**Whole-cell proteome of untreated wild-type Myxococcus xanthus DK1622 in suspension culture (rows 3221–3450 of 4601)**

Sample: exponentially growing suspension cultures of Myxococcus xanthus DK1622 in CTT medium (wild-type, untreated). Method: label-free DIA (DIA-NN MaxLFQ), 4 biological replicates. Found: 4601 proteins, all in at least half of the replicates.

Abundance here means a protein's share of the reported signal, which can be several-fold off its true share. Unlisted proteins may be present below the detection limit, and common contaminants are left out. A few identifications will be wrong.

| gene | protein name | amount (ppm) |
| --- | --- | --- |
| MXAN_2204 | RNA polymerase sigma-70 factor, group 3 | 23 |
| MXAN_1659 | mRNA interferase | 23 |
| MXAN_6456 | Putative ABC transporter, periplasmic substrate-binding protein | 23 |
| MXAN_2508 | Prepilin-type N-terminal cleavage/methylation domain protein | 23 |
| MXAN_3197 | VWFA domain-containing protein | 22 |
| pkn1 | Serine/threonine-protein kinase PKN1 | 22 |
| MXAN_1646 | Macro domain-containing protein | 22 |
| MXAN_5182 | FG-GAP repeat protein | 22 |
| MXAN_1149 | Uncharacterized protein | 22 |
| MXAN_2369 | Putative 3'(2'),5'-bisphosphate nucleotidase | 22 |
| MXAN_5377 | Putative sugar ABC transporter, ATP-binding protein | 22 |
| MXAN_5718 | C4-type zinc finger domain protein, DksA/TraR family | 22 |
| MXAN_3168 | DnaJ domain protein | 22 |
| MXAN_0116 | Sigma-54 dependent transcriptional regulator, Fis family | 22 |
| MXAN_6099 | Response regulator | 22 |
| MXAN_5993 | RidA family protein | 22 |
| MXAN_5935 | Purine nucleoside phosphorylase | 22 |
| MXAN_4885 | ACP synthase | 22 |
| MXAN_0858 | Heat shock protein, Hsp70 family | 22 |
| MXAN_7435 | Hydrolase, alpha/beta fold family | 22 |
| MXAN_1439 | Putative membrane protein | 22 |
| hisG | ATP phosphoribosyltransferase | 22 |
| MXAN_4423 | Predicted DNA-binding protein ribbon-helix-helix domain-containing protein | 22 |
| MXAN_7514 | Vitellogenin domain-containing protein | 22 |
| MXAN_3394 | Ferritin-like domain-containing protein | 22 |
| MXAN_0051 | Uncharacterized protein | 22 |
| ccmC | Heme exporter protein CcmC | 22 |
| MXAN_2951 | ABC transporter, periplasmic substrate binding protein | 22 |
| MXAN_3711 | DNA-binding response regulator, LuxR family | 22 |
| murB | UDP-N-acetylenolpyruvoylglucosamine reductase | 22 |
| MXAN_4470 | NAD-dependent epimerase/dehydratase family protein | 22 |
| MXAN_7369 | DNA-binding protein | 22 |
| rpoE1 | RNA polymerase sigma factor | 22 |
| MXAN_3449 | Heavy metal efflux pump, CzcA family | 22 |
| MXAN_3243 | Uncharacterized protein | 22 |
| MXAN_3661 | Acetyltransferase, GNAT family | 22 |
| MXAN_4801 | Type VI secretion system-associated lipoprotein | 22 |
| MXAN_0450 | CDP-alcohol phosphatidyltransferase family protein | 22 |
| MXAN_6766 | ABC transporter, permease protein | 22 |
| MXAN_7321 | Transcriptional regulator, AfsR/DnrI/RedD family | 22 |
| MXAN_5795 | Exonuclease | 22 |
| MXAN_2637 | DUF3108 domain-containing protein | 22 |
| MXAN_0769 | DUF4440 domain-containing protein | 22 |
| MXAN_0794 | DUF1615 domain-containing protein | 22 |
| MXAN_1904 | ABC-three component systems C-terminal domain-containing protein | 22 |
| MXAN_5329 | Uncharacterized protein | 22 |
| MXAN_2764 | Alpha/beta hydrolase | 22 |
| MXAN_0411 | Hemagglutinin | 22 |
| greB | Transcription elongation factor GreB | 22 |
| MXAN_6465 | Translocation and assembly module TamB C-terminal domain-containing protein | 22 |
| scpA | Segregation and condensation protein A | 22 |
| MXAN_6618 | Putative lipoprotein | 22 |
| MXAN_3792 | WD domain G-beta repeat protein | 22 |
| fusA3 | Elongation factor G 3 | 22 |
| MXAN_0540 | ATP-binding protein, ClpX family | 22 |
| MXAN_5346 | Ribosomal RNA methyltransferase FtsJ domain-containing protein | 22 |
| MXAN_2305 | TonB domain protein | 22 |
| MXAN_6024 | GNAT family N-acetyltransferase | 22 |
| MXAN_1392 | Uncharacterized protein | 22 |
| MXAN_6882 | Transcription elongation factor, GreA/GreB family | 22 |
| MXAN_6894 | DAC domain-containing protein | 22 |
| mnmA | tRNA-specific 2-thiouridylase MnmA | 22 |
| MXAN_0850 | Oxidoreductase, molybdopterin-binding | 21 |
| MXAN_6931 | Thioredoxin | 21 |
| glgE | Alpha-1,4-glucan:maltose-1-phosphate maltosyltransferase | 21 |
| ddpX | D-alanyl-D-alanine dipeptidase | 21 |
| MXAN_2721 | Uncharacterized protein | 21 |
| MXAN_4182 | Lipoprotein | 21 |
| MXAN_5982 | Peptidase, M1 (Aminopeptidase N) family | 21 |
| MXAN_2839 | Acetyltransferase, GNAT family | 21 |
| MXAN_5151 | Chemotaxis coupling protein CheW | 21 |
| MXAN_1746 | Transcriptional regulator, GntR family | 21 |
| MXAN_4018 | Tetratricopeptide repeat protein | 21 |
| MXAN_2956 | Putative glycolate oxidase, GlcD subunit | 21 |
| MXAN_3015 | DnaJ domain protein | 21 |
| MXAN_5633 | Uncharacterized protein | 21 |
| MXAN_1050 | Lipoprotein | 21 |
| MXAN_4984 | Putative lipoprotein | 21 |
| MXAN_6549 | Transcriptional regulator, ROK family | 21 |
| MXAN_2398 | TfuA-like core domain-containing protein | 21 |
| MXAN_5205 | Methylated-DNA-[protein]-cysteine S-methyltransferase family protein | 21 |
| MXAN_3333 | Sigma-54 dependent transcriptional regulator, Fis family | 21 |
| MXAN_4658 | Pilus biogenesis protein, TadE family | 21 |
| smpB | SsrA-binding protein | 21 |
| MXAN_0867 | DUF4442 domain-containing protein | 21 |
| MXAN_6290 | DNA alkylation repair protein | 21 |
| MXAN_1051 | Uncharacterized protein | 21 |
| MXAN_5699 | ABC transporter, ATP-binding protein | 21 |
| MXAN_4414 | Non-ribosomal peptide synthase | 21 |
| MXAN_0135 | Uncharacterized protein | 21 |
| MXAN_0363 | Cytochrome c domain-containing protein | 21 |
| MXAN_5314 | Histidine kinase | 21 |
| MXAN_0115 | Peptidase C39 domain-containing protein | 21 |
| MXAN_2735 | Methyl-accepting chemotaxis protein | 21 |
| MXAN_2844 | Putative succinate-semialdehyde dehydrogenase | 21 |
| MXAN_5492 | Transcriptional regulator, LysR family | 21 |
| MXAN_7439 | Histidine kinase | 21 |
| MXAN_0229 | Sensor histidine kinase/response regulator | 21 |
| MXAN_3004 | Biopolymer transporter ExbD | 21 |
| MXAN_5238 | GrpB family protein | 21 |
| MXAN_3693 | Serine/threonine protein kinase | 21 |
| socA | SocA oxidoreductase, short chain dehydrogenase/reductase family | 21 |
| MXAN_1174 | Secondary thiamine-phosphate synthase | 21 |
| MXAN_5958 | N-acetyltransferase domain-containing protein | 21 |
| MXAN_1690 | Putative esterase | 21 |
| MXAN_5253 | Putative acetylpolyamine aminohydrolase | 21 |
| MXAN_0078 | Oxidoreductase, short-chain dehydrogenase/reductase family | 21 |
| MXAN_5900 | DUF4440 domain-containing protein | 21 |
| folK | 2-amino-4-hydroxy-6-hydroxymethyldihydropteridine pyrophosphokinase | 21 |
| MXAN_4812 | Protein ImpH/VasB | 21 |
| MXAN_4239 | Uncharacterized protein | 20 |
| MXAN_4156 | Conserved domain protein | 20 |
| MXAN_3284 | Serine aminopeptidase S33 domain-containing protein | 20 |
| MXAN_5895 | Acyl-CoA dehydrogenase family protein | 20 |
| MXAN_4806 | ImpA N-terminal domain-containing protein | 20 |
| MXAN_4639 | TPR domain protein | 20 |
| MXAN_2975 | SH3 domain-containing protein | 20 |
| MXAN_0928 | Histidine kinase | 20 |
| MXAN_0893 | Thioredoxin domain-containing protein | 20 |
| MXAN_4811 | ImpG/VasA | 20 |
| MXAN_0579 | SAM-dependent methyltransferase | 20 |
| mutT | Mutator mutT protein | 20 |
| MXAN_3733 | Bestrophin | 20 |
| MXAN_0869 | Triacylglycerol lipase | 20 |
| MXAN_6304 | tRNA-dihydrouridine synthase | 20 |
| rhlE | ATP-dependent RNA helicase RhlE | 20 |
| MXAN_5656 | Response regulator | 20 |
| mmsA | Methylmalonate-semialdehyde dehydrogenase | 20 |
| MXAN_4000 | Non-ribosomal peptide synthetase | 20 |
| MXAN_4257 | Response regulator | 20 |
| MXAN_5908 | Histone deacetylase family protein | 20 |
| MXAN_7150 | Response regulator | 20 |
| MXAN_5288 | Uncharacterized protein | 20 |
| MXAN_4604 | JmjC domain-containing protein | 20 |
| MXAN_3645 | 2,3-dihydroxybenzoate-AMP ligase | 20 |
| radA | DNA repair protein radA | 20 |
| MXAN_0844 | Uncharacterized protein | 20 |
| MXAN_4214 | Metallo-beta-lactamase family protein | 20 |
| MXAN_4443 | FecR protein domain-containing protein | 20 |
| MXAN_5968 | tRNAHis guanylyltransferase family protein | 20 |
| MXAN_0026 | Lipoprotein | 20 |
| MXAN_4838 | Amidase family protein | 20 |
| MXAN_0936 | Glutaminyl-peptide cyclotransferase family protein | 20 |
| nadD | Probable nicotinate-nucleotide adenylyltransferase | 20 |
| MXAN_2921 | Putative mannosyltransferase | 20 |
| MXAN_2049 | DnaJ domain protein | 20 |
| MXAN_0931 | Sensory box histidine kinase/response regulator | 20 |
| MXAN_7136 | Uncharacterized protein | 20 |
| MXAN_7338 | Tetratricopeptide repeat protein | 20 |
| MXAN_3625 | Circularly permuted type 2 ATP-grasp protein | 20 |
| MXAN_3455 | Sulfatase-modifying factor enzyme-like domain-containing protein | 20 |
| MXAN_0711 | Uncharacterized protein | 20 |
| clpS | ATP-dependent Clp protease adapter protein ClpS | 20 |
| MXAN_5132 | PBS lyase | 20 |
| MXAN_6999 | TIGR02265 family protein | 20 |
| MXAN_0892 | NAD dependent epimerase/dehydratase family protein | 20 |
| MXAN_7138 | Competence/damage-inducible protein CinA domain protein | 20 |
| MXAN_0013 | PEGA domain-containing protein | 20 |
| scpB | Segregation and condensation protein B | 20 |
| mvk | Mevalonate kinase | 20 |
| MXAN_7422 | Glycosyl transferase, group 2 family protein | 20 |
| phoB | Phosphate regulon transcriptional regulatory protein PhoB | 20 |
| MXAN_1597 | ABC transporter, ATP-binding protein | 20 |
| MXAN_3689 | Lipoprotein | 20 |
| MXAN_4068 | UPF0033 domain-containing protein | 20 |
| MXAN_6464 | Outer membrane protein, OMP85 family | 20 |
| MXAN_3679 | HTH-type transcriptional regulator | 20 |
| MXAN_4743 | Putative lipoprotein | 20 |
| MXAN_4545 | Tetratricopeptide repeat protein | 20 |
| MXAN_2876 | Uncharacterized protein | 19 |
| MXAN_6102 | DUF790 domain-containing protein | 19 |
| MXAN_4662 | RNA polymerase sigma-70 factor, ECF subfamily | 19 |
| MXAN_4649 | FHA domain protein | 19 |
| MXAN_3671 | Heavy metal efflux pump, CzcA family | 19 |
| MXAN_5510 | UPF0313 protein MXAN_5510 | 19 |
| MXAN_6716 | Putative TonB dependent receptor | 19 |
| MXAN_4061 | Putative lipoprotein | 19 |
| MXAN_3348 | CobQ/CobB/MinD/ParA nucleotide binding domain protein | 19 |
| MXAN_6105 | Ser/Thr protein phosphatase family protein | 19 |
| MXAN_6774 | DUF5723 domain-containing protein | 19 |
| MXAN_3267 | Putative thiamine-phosphate pyrophosphorylase | 19 |
| MXAN_0122 | Putative GTP cyclohydrolase II | 19 |
| MXAN_4657 | Lipoprotein | 19 |
| MXAN_1369 | Prepilin-type N-terminal cleavage/methylation domain protein | 19 |
| MXAN_1675 | Phospholipid/glycerol acyltransferase domain-containing protein | 19 |
| MXAN_4805 | Type VI secretion-associated protein | 19 |
| MXAN_0638 | SH3b domain-containing protein | 19 |
| MXAN_0244 | DNA alkylation repair protein | 19 |
| MXAN_1313 | Phage metallopeptidase domain-containing protein | 19 |
| MXAN_4955 | Uncharacterized protein | 19 |
| MXAN_4005 | FHA domain protein | 19 |
| MXAN_4158 | Hydrolase, alpha/beta fold family | 19 |
| MXAN_1030 | Glycosyl transferase, group 1 | 19 |
| MXAN_4397 | Uncharacterized protein | 19 |
| MXAN_3426 | RNA polymerase sigma factor | 19 |
| MXAN_6663 | Putative branched chain amino acid ABC transporter, permease protein | 19 |
| MXAN_5970 | Peptidase, S8 (Subtilisin) family | 19 |
| MXAN_4179 | DUF2520 domain-containing protein | 19 |
| MXAN_0429 | PI3K/PI4K catalytic domain-containing protein | 19 |
| MXAN_0683 | Cytochrome P450 family protein | 19 |
| aat | Leucyl/phenylalanyl-tRNA--protein transferase | 19 |
| MXAN_4015 | Tetratricopeptide repeat protein | 19 |
| MXAN_1329 | Outer membrane beta-barrel domain-containing protein | 19 |
| MXAN_1472 | Putative tRNA (Guanosine-2'-O-)-methyltransferase | 19 |
| MXAN_3099 | Serine/threonine protein kinase | 19 |
| MXAN_1674 | NAD dependent epimerase/dehydratase family protein | 19 |
| MXAN_0306 | Uncharacterized protein | 19 |
| MXAN_6795 | Bestrophin | 19 |
| MXAN_4776 | Putative lipoprotein | 19 |
| MXAN_0050 | Uncharacterized protein | 19 |
| MXAN_5292 | DUF4034 domain-containing protein | 19 |
| MXAN_1152 | Rrf2 family protein | 19 |
| MXAN_3925 | GMC oxidoreductase | 19 |
| MXAN_0714 | Protein-glutamate methylesterase domain protein | 19 |
| MXAN_6568 | Ferrichrome ABC transporter, permease protein | 19 |
| MXAN_4661 | Putative zinc-finger domain-containing protein | 19 |
| MXAN_7176 | Type II secretion system protein, GspE family | 19 |
| MXAN_3181 | DUF2381 family protein | 19 |
| mgtE | Magnesium transporter MgtE | 19 |
| proB | Glutamate 5-kinase | 19 |
| MXAN_6161 | Transcriptional regulator, GntR family | 19 |
| MXAN_1590 | Putative para-aminobenzoate synthase, component I | 19 |
| MXAN_1504 | Oxidoreductase, GMC family | 19 |
| MXAN_0076 | Appr-1-p processing enzyme family domain protein | 19 |
| MXAN_3535 | PilZ domain-containing protein | 19 |
| treY | Maltooligosyltrehalose synthase | 19 |
| MXAN_1625 | Knr4/Smi1-like domain-containing protein | 19 |
| MXAN_2413 | Uncharacterized protein | 18 |
| MXAN_1148 | Uncharacterized protein | 18 |
| MXAN_7367 | Uncharacterized protein | 18 |